**Phe-Trp**

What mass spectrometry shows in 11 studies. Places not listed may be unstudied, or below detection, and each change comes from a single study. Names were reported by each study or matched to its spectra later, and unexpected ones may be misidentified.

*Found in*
  blood serum (Homo sapiens)	4 studies
  cultured cells (Eggerthella lenta)	1 study
  fruit (Eriobotrya japonica)	1 study
  cultured cells (Fusobacterium nucleatum)	1 study
  jejunum lumen (Homo sapiens)	1 study
  blood plasma (Homo sapiens)	1 study
  gonad (Palaemon serratus)	1 study
  hepatopancreas (Palaemon serratus)	1 study
  nervous gland (Palaemon serratus)	1 study
  kidney (Rattus norvegicus)	1 study
  lung (Rattus norvegicus)	1 study
  liver (Rattus norvegicus)	1 study
  small intestine lumen (microbial community with Homo sapiens)	1 study
  stool (microbial community with Homo sapiens)	1 study
  feces (microbial community with Homo sapiens)	1 study

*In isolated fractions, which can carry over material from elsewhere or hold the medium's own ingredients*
  cultured cells, culture medium (Veillonella parvula)	1 study

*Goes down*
  gallstone disease with Liver-Gallbladder Damp-Heat syndrome vs healthy — serum of adult humans with gallstone disease vs serum of adult humans — 2.2-fold (n=28)
  48 h vs 6 h of growth in CHG medium — anaerobic liquid cultures of Fusobacterium nucleatum (cells and medium) — 3.1-fold (n=3)
  48 h vs 6 h of growth in Mega medium — anaerobic liquid cultures of Fusobacterium nucleatum (cells and medium) — 3.4-fold (n=3)
  male vs female gonads — gonads of adult male Palaemon serratus prawns vs gonads of adult female Palaemon serratus prawns — 10-fold (n=10)